## serS, Serine--tRNA ligase, Escherichia coli

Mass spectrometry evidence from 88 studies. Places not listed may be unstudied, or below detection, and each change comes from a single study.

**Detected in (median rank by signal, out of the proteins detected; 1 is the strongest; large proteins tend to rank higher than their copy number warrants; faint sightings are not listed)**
cultured cells (Escherichia coli with Escherichia virus T7)	no. 130 of 2700 (1 study)
cultured cells (Escherichia coli with Piromyces finnis)	no. 120 of 1600 (1 study)
cultured cells (Escherichia coli with Eggerthella lenta)	no. 100 of 1300 (1 study)
cultured cells	no. 150 of 1600 (72 studies, middle half 130 to 200)
adhered cells	no. 120 of 1000 (1 study)
biofilm	no. 240 of 2100 (2 studies, 170 to 300)
cultured cells (Escherichia coli with Escherichia phage hildybeyeler)	no. 340 of 2400 (1 study)
SNU-C5 cells (Homo sapiens with Escherichia coli)	no. 3100 of 9100 (1 study)

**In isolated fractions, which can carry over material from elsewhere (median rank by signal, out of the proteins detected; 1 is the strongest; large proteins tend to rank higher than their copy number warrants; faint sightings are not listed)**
culture medium (Escherichia phage lambda with Escherichia coli)	no. 95 of 1500 (1 study)
cultured cells, Tris-soluble fraction	no. 93 of 830 (1 study)
cultured cells, soluble high molecular weight fraction	no. 170 of 1800 (1 study)
cultured cells, 20S particles	no. 150 of 1100 (1 study)
cultured cells, extracellular vesicles	no. 140 of 750 (1 study)
cultured cells, insoluble fraction	no. 230 of 1900 (3 studies, 88 to 410)
colony biofilm, outer membrane and extracellular matrix	no. 140 of 610 (1 study)
cultured cells, 30S ribosomal particles	no. 180 of 1000 (1 study)
cultured cells, soluble fraction	no. 280 of 2100 (1 study)
cultured cells, ribosomes	no. 160 of 660 (1 study)
cultured cells, OOPS interphase	no. 220 of 1100 (1 study)
cultured cells, cell surface	no. 200 of 700 (1 study)
cultured cells, 40S particles	no. 260 of 1000 (1 study)
cultured cells, inclusion bodies	no. 330 of 1100 (1 study)
cultured cells, protein aggregates	no. 570 of 2400 (1 study)

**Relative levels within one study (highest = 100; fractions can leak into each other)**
fractions of cultured cells: Tris-soluble fraction 100, Tris/Triton X-100-soluble fraction 1

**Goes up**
early stationary phase vs exponential phase — OOPS interphase (protein-RNA adducts) from UV-cross-linked Escherichia coli K-12 DH5α cells grown in M9LB medium — 1.3x (n=3)
glucose plus casamino acids vs glucose only, wild type — Escherichia coli BW25113 cells grown in M9 minimal medium — 1.6x (n=3)
glucose plus casamino acids vs glucose only, argR deletion — Escherichia coli BW25113 cells grown in M9 minimal medium — 1.6x (n=3)
glucose plus casamino acids vs glucose only, strain LY177 — Escherichia coli cells grown in M9 minimal medium — 2.2x (n=3)
EPEC-0 infection (2 h) vs uninfected — human SNU-C5 colorectal cancer cells — 14x (n=2)
EPEC-1 infection (2 h) vs uninfected — human SNU-C5 colorectal cancer cells — 73x (n=2)
EPEC-2 infection (2 h) vs uninfected — human SNU-C5 colorectal cancer cells — 55x (n=2)
EPEC-1 TirAA infection (2 h) vs uninfected — human SNU-C5 colorectal cancer cells — 87x (n=2)

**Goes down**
L31 deletion vs wild type — Escherichia coli K-12 MG1655 cells — 2.1x (n=3)

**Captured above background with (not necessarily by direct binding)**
phosphohistidine analog probe pull-down vs methyl control probe pull-down — photoaffinity probe streptavidin pull-downs from Escherichia coli K-12 lysate — 2.9x (n=3)

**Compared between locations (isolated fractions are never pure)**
Tris/Triton X-100-soluble fraction vs Tris-soluble fraction — Escherichia coli K-12 MG1655 cells grown in LB to early stationary phase — 59x lower (n=3)